EEF1A1 (Elongation factor 1-alpha), Canis lupus

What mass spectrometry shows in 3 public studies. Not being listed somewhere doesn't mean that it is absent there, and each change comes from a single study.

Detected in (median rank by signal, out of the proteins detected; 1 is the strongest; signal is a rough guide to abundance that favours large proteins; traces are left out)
- mammary tumor [#230 of 2000 (1 study)]

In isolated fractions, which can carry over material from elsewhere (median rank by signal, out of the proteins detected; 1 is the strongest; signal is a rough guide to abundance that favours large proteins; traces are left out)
- dog uterine stromal cells, extracellular vesicles [#18 of 2200 (1 study)]
- adipose-derived mesenchymal stem cells, culture medium [#25 of 400 (1 study)]